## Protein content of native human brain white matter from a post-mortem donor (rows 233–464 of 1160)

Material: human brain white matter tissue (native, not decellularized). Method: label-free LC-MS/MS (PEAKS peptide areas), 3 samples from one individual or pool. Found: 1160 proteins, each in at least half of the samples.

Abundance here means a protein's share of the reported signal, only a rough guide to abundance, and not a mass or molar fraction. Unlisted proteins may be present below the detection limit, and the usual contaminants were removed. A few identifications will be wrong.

| Rank | Gene | Protein name | Amount (%) | Seen in |
| --- | --- | --- | --- | --- |
| 233 | NCALD | Neurocalcin-delta | 0.044 | 3/3 |
| 234 | PAFAH1B1 | Platelet-activating factor acetylhydrolase IB subunit beta | 0.044 | 3/3 |
| 235 | COL1A1 | Collagen alpha-1(I) chain | 0.044 | 3/3 |
| 236 | PGK1 | Phosphoglycerate kinase 1 | 0.043 | 3/3 |
| 237 | UQCRC2 | Cytochrome b-c1 complex subunit 2, mitochondrial | 0.043 | 3/3 |
| 238 | VCP | Transitional endoplasmic reticulum ATPase | 0.043 | 3/3 |
| 239 | DBI | Acyl-CoA-binding protein | 0.043 | 3/3 |
| 240 | ALDOA | Fructose-bisphosphate aldolase A | 0.043 | 3/3 |
| 241 | ALB | Albumin | 0.043 | 3/3 |
| 242 | H1-2 | Histone H1.2 | 0.043 | 3/3 |
| 243 | PDE1C | Dual specificity calcium/calmodulin-dependent 3',5'-cyclic nucleotide phosphodiesterase 1C | 0.043 | 3/3 |
| 244 | RAB35 | Ras-related protein Rab-35 | 0.043 | 3/3 |
| 245 | GDI2 | Rab GDP dissociation inhibitor beta | 0.042 | 3/3 |
| 246 | MYH7 | Myosin-7 | 0.042 | 3/3 |
| 247 | LGALS1 | Galectin-1 | 0.042 | 3/3 |
| 248 | TKT | Transketolase | 0.041 | 3/3 |
| 249 | ATL1 | Atlastin-1 | 0.04 | 3/3 |
| 250 | PRPH | Peripherin | 0.04 | 3/3 |
| 251 | RUFY3 | Protein RUFY3 | 0.04 | 3/3 |
| 252 | RAB14 | Ras-related protein Rab-14 | 0.039 | 3/3 |
| 253 | SLC25A12 | Electrogenic aspartate/glutamate antiporter SLC25A12, mitochondrial | 0.039 | 3/3 |
| 254 | ACTR1B | Beta-centractin | 0.039 | 3/3 |
| 255 | ATP5PO | ATP synthase peripheral stalk subunit OSCP, mitochondrial | 0.039 | 3/3 |
| 256 | LANCL1 | Glutathione S-transferase LANCL1 | 0.039 | 3/3 |
| 257 | HSPA5 | Endoplasmic reticulum chaperone BiP | 0.039 | 3/3 |
| 258 | VAMP2 | Vesicle-associated membrane protein 2 | 0.039 | 3/3 |
| 259 | ACTR1A | Alpha-centractin | 0.038 | 3/3 |
| 260 | H1-4 | Histone H1.4 | 0.038 | 3/3 |
| 261 | MT-CO2 | Cytochrome c oxidase subunit 2 | 0.037 | 3/3 |
| 262 | HSPA6 | Heat shock 70 kDa protein 6 | 0.037 | 3/3 |
| 263 | RAB39B | Ras-related protein Rab-39B | 0.037 | 3/3 |
| 264 | FGB | Fibrinogen beta chain | 0.037 | 3/3 |
| 265 | MYH10 | Myosin-10 | 0.037 | 3/3 |
| 266 | CLDN11 | Claudin-11 | 0.037 | 3/3 |
| 267 | CKMT1A | Creatine kinase U-type, mitochondrial | 0.036 | 3/3 |
| 268 | RDX | Radixin | 0.036 | 3/3 |
| 269 | NDUFS3 | NADH dehydrogenase [ubiquinone] iron-sulfur protein 3, mitochondrial | 0.036 | 3/3 |
| 270 | MSN | Moesin | 0.036 | 3/3 |
| 271 | NDUFA9 | NADH dehydrogenase [ubiquinone] 1 alpha subcomplex subunit 9, mitochondrial | 0.035 | 3/3 |
| 272 | HPCA | Neuron-specific calcium-binding protein hippocalcin | 0.035 | 3/3 |
| 273 | ATP6V0D1 | V-type proton ATPase subunit d 1 | 0.035 | 2/3 |
| 274 | PHB1 | Prohibitin 1 | 0.035 | 3/3 |
| 275 | HNRNPA1L2 | Heterogeneous nuclear ribonucleoprotein A1-like 2 | 0.035 | 3/3 |
| 276 | SYNJ1 | Synaptojanin-1 | 0.034 | 3/3 |
| 277 | ATP5PB | ATP synthase peripheral stalk subunit b, mitochondrial | 0.034 | 3/3 |
| 278 | PEBP1 | Phosphatidylethanolamine-binding protein 1 | 0.034 | 3/3 |
| 279 | HNRNPA1 | Heterogeneous nuclear ribonucleoprotein A1 | 0.034 | 3/3 |
| 280 | AP2A2 | AP-2 complex subunit alpha-2 | 0.034 | 3/3 |
| 281 | HPCAL1 | Hippocalcin-like protein 1 | 0.034 | 3/3 |
| 282 | SPTB | Spectrin beta chain, erythrocytic | 0.034 | 3/3 |
| 283 | ATP6V0A1 | V-type proton ATPase 116 kDa subunit a 1 | 0.033 | 3/3 |
| 284 | MAG | Myelin-associated glycoprotein | 0.033 | 3/3 |
| 285 | AP2A1 | AP-2 complex subunit alpha-1 | 0.033 | 3/3 |
| 286 | ATP2A2 | Sarcoplasmic/endoplasmic reticulum calcium ATPase 2 | 0.033 | 3/3 |
| 287 | MARCKS | Myristoylated alanine-rich C-kinase substrate | 0.033 | 3/3 |
| 288 | MYH6 | Myosin-6 | 0.033 | 3/3 |
| 289 | AP2B1 | AP-2 complex subunit beta | 0.033 | 3/3 |
| 290 | EEF2 | Elongation factor 2 | 0.033 | 3/3 |
| 291 | AHSA1 | Activator of 90 kDa heat shock protein ATPase homolog 1 | 0.032 | 3/3 |
| 292 | IMMT | MICOS complex subunit MIC60 | 0.032 | 3/3 |
| 293 | EHD3 | EH domain-containing protein 3 | 0.032 | 3/3 |
| 294 | GNAQ | Guanine nucleotide-binding protein G(q) subunit alpha | 0.032 | 3/3 |
| 295 | CS | Citrate synthase, mitochondrial | 0.032 | 3/3 |
| 296 | EZR | Ezrin | 0.031 | 3/3 |
| 297 | ARF4 | ADP-ribosylation factor 4 | 0.031 | 3/3 |
| 298 | MYH4 | Myosin-4 | 0.031 | 2/3 |
| 299 | PRDX2 | Peroxiredoxin-2 | 0.031 | 3/3 |
| 300 | CLTA | Clathrin light chain A | 0.031 | 2/3 |
| 301 | PIP4K2A | Phosphatidylinositol 5-phosphate 4-kinase type-2 alpha | 0.031 | 3/3 |
| 302 | FIS1 | Mitochondrial fission 1 protein | 0.031 | 3/3 |
| 303 | NAPA | Alpha-soluble NSF attachment protein | 0.03 | 3/3 |
| 304 | SLC25A11 | Mitochondrial 2-oxoglutarate/malate carrier protein | 0.03 | 3/3 |
| 305 | MDH2 | Malate dehydrogenase, mitochondrial | 0.03 | 3/3 |
| 306 | PPP2R1A | Serine/threonine-protein phosphatase 2A 65 kDa regulatory subunit A alpha isoform | 0.03 | 3/3 |
| 307 | CAND1 | Cullin-associated NEDD8-dissociated protein 1 | 0.03 | 3/3 |
| 308 | HSPA1A | Heat shock 70 kDa protein 1A | 0.03 | 3/3 |
| 309 | ATP6V1C1 | V-type proton ATPase subunit C 1 | 0.03 | 3/3 |
| 310 | BCAN | Brevican core protein | 0.03 | 3/3 |
| 311 | MAPRE3 | Microtubule-associated protein RP/EB family member 3 | 0.03 | 3/3 |
| 312 | TUFM | Elongation factor Tu, mitochondrial | 0.03 | 3/3 |
| 313 | PRKCG | Protein kinase C gamma type | 0.03 | 3/3 |
| 314 | GANAB | Neutral alpha-glucosidase AB | 0.029 | 3/3 |
| 315 | ALDOC | Fructose-bisphosphate aldolase C | 0.029 | 3/3 |
| 316 | AQP1 | Aquaporin-1 | 0.029 | 3/3 |
| 317 | GPM6A | Neuronal membrane glycoprotein M6-a | 0.029 | 3/3 |
| 318 | SOD2 | Superoxide dismutase [Mn], mitochondrial | 0.029 | 3/3 |
| 319 | DCTN1 | Dynactin subunit 1 | 0.029 | 3/3 |
| 320 | CLU | Clusterin | 0.029 | 3/3 |
| 321 | COX5A | Cytochrome c oxidase subunit 5A, mitochondrial | 0.029 | 3/3 |
| 322 | RPS27A | Ubiquitin-ribosomal protein eS31 fusion protein | 0.028 | 3/3 |
| 323 | FSCN1 | Fascin | 0.028 | 3/3 |
| 324 | PPP2R2A | Serine/threonine-protein phosphatase 2A 55 kDa regulatory subunit B alpha isoform | 0.028 | 3/3 |
| 325 | SH3GL2 | Endophilin-A1 | 0.028 | 3/3 |
| 326 | UBA52 | Ubiquitin-ribosomal protein eL40 fusion protein | 0.028 | 3/3 |
| 327 | UBB | Polyubiquitin-B | 0.028 | 3/3 |
| 328 | PRDX6 | Peroxiredoxin-6 | 0.027 | 3/3 |
| 329 | NDUFV1 | NADH dehydrogenase [ubiquinone] flavoprotein 1, mitochondrial | 0.027 | 3/3 |
| 330 | QDPR | Dihydropteridine reductase | 0.027 | 3/3 |
| 331 | CAP2 | Adenylyl cyclase-associated protein 2 | 0.027 | 3/3 |
| 332 | HSPA1L | Heat shock 70 kDa protein 1-like | 0.027 | 3/3 |
| 333 | PHB2 | Prohibitin-2 | 0.027 | 3/3 |
| 334 | OGDH | 2-oxoglutarate dehydrogenase complex component E1 | 0.027 | 3/3 |
| 335 | SEPTIN4 | Septin-4 | 0.026 | 3/3 |
| 336 | ERMN | Ermin | 0.026 | 3/3 |
| 337 | PFKM | ATP-dependent 6-phosphofructokinase, muscle type | 0.026 | 3/3 |
| 338 | CCT6A | T-complex protein 1 subunit zeta | 0.026 | 3/3 |
| 339 | TCP1 | T-complex protein 1 subunit alpha | 0.026 | 3/3 |
| 340 | GPM6B | Neuronal membrane glycoprotein M6-b | 0.026 | 3/3 |
| 341 | PDXK | Pyridoxal kinase | 0.026 | 3/3 |
| 342 | FBXO2 | F-box only protein 2 | 0.026 | 3/3 |
| 343 | NNT | NAD(P) transhydrogenase, mitochondrial | 0.026 | 3/3 |
| 344 | DCLK1 | Serine/threonine-protein kinase DCLK1 | 0.026 | 3/3 |
| 345 | IGSF8 | Immunoglobulin superfamily member 8 | 0.026 | 3/3 |
| 346 | DDAH1 | N(G),N(G)-dimethylarginine dimethylaminohydrolase 1 | 0.025 | 3/3 |
| 347 | HSPA9 | Stress-70 protein, mitochondrial | 0.025 | 3/3 |
| 348 | CCT5 | T-complex protein 1 subunit epsilon | 0.025 | 3/3 |
| 349 | COL2A1 | Collagen alpha-1(II) chain | 0.025 | 3/3 |
| 350 | SYT2 | Synaptotagmin-2 | 0.025 | 3/3 |
| 351 | WDR1 | WD repeat-containing protein 1 | 0.025 | 3/3 |
| 352 | FYN | Tyrosine-protein kinase Fyn | 0.025 | 3/3 |
| 353 | PADI2 | Protein-arginine deiminase type-2 | 0.025 | 3/3 |
| 354 | ADD3 | Gamma-adducin | 0.025 | 3/3 |
| 355 | XPO1 | Exportin-1 | 0.025 | 3/3 |
| 356 | EIF4A2 | Eukaryotic initiation factor 4A-II | 0.024 | 3/3 |
| 357 | PRKDC | DNA-dependent protein kinase catalytic subunit | 0.024 | 3/3 |
| 358 | ADD2 | Beta-adducin | 0.024 | 3/3 |
| 359 | SUCLA2 | Succinate--CoA ligase [ADP-forming] subunit beta, mitochondrial | 0.024 | 3/3 |
| 360 | EIF4A1 | Eukaryotic initiation factor 4A-I | 0.024 | 3/3 |
| 361 | ARF5 | ADP-ribosylation factor 5 | 0.024 | 3/3 |
| 362 | HSD17B12 | Very-long-chain 3-oxoacyl-CoA reductase | 0.024 | 3/3 |
| 363 | RAP2A | Ras-related protein Rap-2a | 0.024 | 3/3 |
| 364 | DHX9 | ATP-dependent RNA helicase A | 0.024 | 3/3 |
| 365 | EPB41L1 | Band 4.1-like protein 1 | 0.024 | 3/3 |
| 366 | PDHB | Pyruvate dehydrogenase E1 component subunit beta, mitochondrial | 0.023 | 3/3 |
| 367 | HADHB | Trifunctional enzyme subunit beta, mitochondrial | 0.023 | 3/3 |
| 368 | GLS | Glutaminase kidney isoform, mitochondrial | 0.023 | 3/3 |
| 369 | ATP5PF | ATP synthase peripheral stalk subunit F6, mitochondrial | 0.023 | 3/3 |
| 370 | ARL8B | ADP-ribosylation factor-like protein 8B | 0.023 | 3/3 |
| 371 | ANLN | Anillin | 0.023 | 3/3 |
| 372 | NDUFS1 | NADH-ubiquinone oxidoreductase 75 kDa subunit, mitochondrial | 0.023 | 3/3 |
| 373 | IDH3A | Isocitrate dehydrogenase [NAD] subunit alpha, mitochondrial | 0.023 | 3/3 |
| 374 | IARS2 | Isoleucine--tRNA ligase, mitochondrial | 0.023 | 3/3 |
| 375 | CTSD | Cathepsin D | 0.023 | 3/3 |
| 376 | ABAT | 4-aminobutyrate aminotransferase, mitochondrial | 0.023 | 3/3 |
| 377 | ATP5F1C | ATP synthase F(1) complex subunit gamma, mitochondrial | 0.022 | 3/3 |
| 378 | EHD1 | EH domain-containing protein 1 | 0.022 | 3/3 |
| 379 | HNRNPM | Heterogeneous nuclear ribonucleoprotein M | 0.022 | 3/3 |
| 380 | ITSN1 | Intersectin-1 | 0.022 | 3/3 |
| 381 | RAB5C | Ras-related protein Rab-5C | 0.022 | 3/3 |
| 382 | NDRG2 | Protein NDRG2 | 0.022 | 3/3 |
| 383 | GOT2 | Aspartate aminotransferase, mitochondrial | 0.022 | 3/3 |
| 384 | KIF5B | Kinesin-1 heavy chain | 0.022 | 3/3 |
| 385 | OMG | Oligodendrocyte-myelin glycoprotein | 0.021 | 3/3 |
| 386 | AMPH | Amphiphysin | 0.021 | 3/3 |
| 387 | PPP2R1B | Serine/threonine-protein phosphatase 2A 65 kDa regulatory subunit A beta isoform | 0.021 | 3/3 |
| 388 | ARL6IP5 | PRA1 family protein 3 | 0.021 | 3/3 |
| 389 | AP1B1 | AP-1 complex subunit beta-1 | 0.021 | 3/3 |
| 390 | SCRN1 | Secernin-1 | 0.021 | 3/3 |
| 391 | CALR | Calreticulin | 0.021 | 3/3 |
| 392 | MYL6 | Myosin light polypeptide 6 | 0.021 | 3/3 |
| 393 | USP9X | Ubiquitin carboxyl-terminal hydrolase 9X | 0.021 | 3/3 |
| 394 | PALM | Paralemmin-1 | 0.021 | 3/3 |
| 395 | PDCD6 | Programmed cell death protein 6 | 0.02 | 2/3 |
| 396 | FMNL2 | Formin-like protein 2 | 0.02 | 3/3 |
| 397 | GNG2 | Guanine nucleotide-binding protein G(I)/G(S)/G(O) subunit gamma-2 | 0.02 | 3/3 |
| 398 | ICAM5 | Intercellular adhesion molecule 5 | 0.02 | 3/3 |
| 399 | FGA | Fibrinogen alpha chain | 0.02 | 3/3 |
| 400 | MAP2K1 | Dual specificity mitogen-activated protein kinase kinase 1 | 0.02 | 3/3 |
| 401 | CCT8 | T-complex protein 1 subunit theta | 0.02 | 3/3 |
| 402 | TMOD2 | Tropomodulin-2 | 0.02 | 3/3 |
| 403 | COX5B | Cytochrome c oxidase subunit 5B, mitochondrial | 0.02 | 3/3 |
| 404 | ATP5MG | ATP synthase F(0) complex subunit g, mitochondrial | 0.02 | 3/3 |
| 405 | DBN1 | Drebrin | 0.019 | 3/3 |
| 406 | GNA11 | Guanine nucleotide-binding protein subunit alpha-11 | 0.019 | 3/3 |
| 407 | HSPE1 | 10 kDa heat shock protein, mitochondrial | 0.019 | 3/3 |
| 408 | GNG12 | Guanine nucleotide-binding protein G(I)/G(S)/G(O) subunit gamma-12 | 0.019 | 3/3 |
| 409 | RTN3 | Reticulon-3 | 0.019 | 3/3 |
| 410 | CYB5R3 | NADH-cytochrome b5 reductase 3 | 0.019 | 3/3 |
| 411 | RAB2A | Ras-related protein Rab-2A | 0.019 | 3/3 |
| 412 | RNH1 | Ribonuclease inhibitor | 0.019 | 3/3 |
| 413 | RAC1 | Ras-related C3 botulinum toxin substrate 1 | 0.019 | 3/3 |
| 414 | CEND1 | Cell cycle exit and neuronal differentiation protein 1 | 0.019 | 3/3 |
| 415 | RAB5B | Ras-related protein Rab-5B | 0.019 | 3/3 |
| 416 | MAPK3 | Mitogen-activated protein kinase 3 | 0.019 | 3/3 |
| 417 | RAB11FIP1 | Rab11 family-interacting protein 1 | 0.019 | 3/3 |
| 418 | ALDH2 | Aldehyde dehydrogenase, mitochondrial | 0.019 | 3/3 |
| 419 | GNG7 | Guanine nucleotide-binding protein G(I)/G(S)/G(O) subunit gamma-7 | 0.019 | 3/3 |
| 420 | GOT1 | Aspartate aminotransferase, cytoplasmic | 0.019 | 3/3 |
| 421 | PPP2CA | Serine/threonine-protein phosphatase 2A catalytic subunit alpha isoform | 0.018 | 3/3 |
| 422 | PC | Pyruvate carboxylase, mitochondrial | 0.018 | 3/3 |
| 423 | ATP6V1H | V-type proton ATPase subunit H | 0.018 | 3/3 |
| 424 | WASF1 | Actin-binding protein WASF1 | 0.018 | 3/3 |
| 425 | PPP2CB | Serine/threonine-protein phosphatase 2A catalytic subunit beta isoform | 0.018 | 3/3 |
| 426 | CTNNB1 | Catenin beta-1 | 0.018 | 3/3 |
| 427 | NIPSNAP1 | Protein NipSnap homolog 1 | 0.018 | 3/3 |
| 428 | LSAMP | Limbic system-associated membrane protein | 0.018 | 3/3 |
| 429 | DNM1L | Dynamin-1-like protein | 0.018 | 3/3 |
| 430 | COL1A2 | Collagen alpha-2(I) chain | 0.018 | 3/3 |
| 431 | DCTN2 | Dynactin subunit 2 | 0.018 | 3/3 |
| 432 | DLD | Dihydrolipoyl dehydrogenase, mitochondrial | 0.018 | 3/3 |
| 433 | OPA1 | Dynamin-like GTPase OPA1, mitochondrial | 0.018 | 3/3 |
| 434 | PHYHIPL | Phytanoyl-CoA hydroxylase-interacting protein-like | 0.017 | 3/3 |
| 435 | SV2B | Synaptic vesicle glycoprotein 2B | 0.017 | 3/3 |
| 436 | DLST | Dihydrolipoyllysine-residue succinyltransferase component of 2-oxoglutarate dehydrogenase complex, mitochondrial | 0.017 | 3/3 |
| 437 | ATP6V1G2 | V-type proton ATPase subunit G 2 | 0.017 | 3/3 |
| 438 | GJA1 | Gap junction alpha-1 protein | 0.017 | 3/3 |
| 439 | NDUFB7 | NADH dehydrogenase [ubiquinone] 1 beta subcomplex subunit 7 | 0.017 | 2/3 |
| 440 | OXCT1 | Succinyl-CoA:3-ketoacid coenzyme A transferase 1, mitochondrial | 0.017 | 3/3 |
| 441 | SLC25A22 | Mitochondrial glutamate carrier 1 | 0.017 | 3/3 |
| 442 | HNRNPC | Heterogeneous nuclear ribonucleoproteins C1/C2 | 0.017 | 3/3 |
| 443 | USP14 | Ubiquitin carboxyl-terminal hydrolase 14 | 0.017 | 3/3 |
| 444 | NDUFA12 | NADH dehydrogenase [ubiquinone] 1 alpha subcomplex subunit 12 | 0.017 | 3/3 |
| 445 | KPNB1 | Importin subunit beta-1 | 0.017 | 3/3 |
| 446 | CCT3 | T-complex protein 1 subunit gamma | 0.017 | 3/3 |
| 447 | CYC1 | Cytochrome c1, heme protein, mitochondrial | 0.017 | 3/3 |
| 448 | SLC8A2 | Sodium/calcium exchanger 2 | 0.016 | 3/3 |
| 449 | MYO1D | Unconventional myosin-Id | 0.016 | 2/3 |
| 450 | DLAT | Dihydrolipoyllysine-residue acetyltransferase component of pyruvate dehydrogenase complex, mitochondrial | 0.016 | 3/3 |
| 451 | KIF5C | Kinesin heavy chain isoform 5C | 0.016 | 3/3 |
| 452 | MAOA | Amine oxidase [flavin-containing] A | 0.016 | 3/3 |
| 453 | TLN2 | Talin-2 | 0.016 | 3/3 |
| 454 | ANXA2 | Annexin A2 | 0.016 | 3/3 |
| 455 | DNAJC6 | Auxilin | 0.016 | 3/3 |
| 456 | ARHGDIA | Rho GDP-dissociation inhibitor 1 | 0.016 | 3/3 |
| 457 | RAB5A | Ras-related protein Rab-5A | 0.016 | 3/3 |
| 458 | DPP6 | A-type potassium channel modulatory protein DPP6 | 0.016 | 3/3 |
| 459 | NDUFB9 | NADH dehydrogenase [ubiquinone] 1 beta subcomplex subunit 9 | 0.016 | 3/3 |
| 460 | AKR1A1 | Aldo-keto reductase family 1 member A1 | 0.016 | 3/3 |
| 461 | SCARB2 | Lysosome membrane protein 2 | 0.016 | 3/3 |
| 462 | FLOT1 | Flotillin-1 | 0.016 | 3/3 |
| 463 | ACOT7 | Cytosolic acyl coenzyme A thioester hydrolase | 0.016 | 3/3 |
| 464 | SDHA | Succinate dehydrogenase [ubiquinone] flavoprotein subunit, mitochondrial | 0.016 | 3/3 |